# Anti-V5 pull-down of V5-tagged PARP10 from interferon-treated human A549 cells

PARP10 is an interferon-stimulated mono-ADP-ribosyltransferase that attaches single ADP-ribose units to target proteins. Human A549 lung carcinoma cells carrying a doxycycline-inducible V5-tagged PARP10 were induced, pre-treated with interferon-alpha, and the tagged protein was captured on anti-V5 beads. The comparison is against identically handled cells expressing V5-tagged EGFP, which shows what sticks to the beads without a specific bait.

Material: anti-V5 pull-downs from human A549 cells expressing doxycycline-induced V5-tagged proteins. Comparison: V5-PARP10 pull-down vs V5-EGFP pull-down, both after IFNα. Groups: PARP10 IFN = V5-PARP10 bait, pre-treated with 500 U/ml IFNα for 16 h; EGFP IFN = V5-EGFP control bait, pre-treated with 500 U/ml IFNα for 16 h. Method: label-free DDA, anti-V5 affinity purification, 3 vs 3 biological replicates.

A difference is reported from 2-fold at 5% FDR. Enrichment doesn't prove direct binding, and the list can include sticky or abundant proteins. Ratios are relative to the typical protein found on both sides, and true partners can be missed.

Of 139 proteins compared, 1 was enriched.

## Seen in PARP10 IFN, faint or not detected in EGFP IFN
PARP10 (Protein mono-ADP-ribosyltransferase PARP10): 3/3 replicates.

Against the EGFP control, the bait itself is the only protein that passed the enrichment test. Few proteins were measured and the signal was weak, so the experiment says little about partners.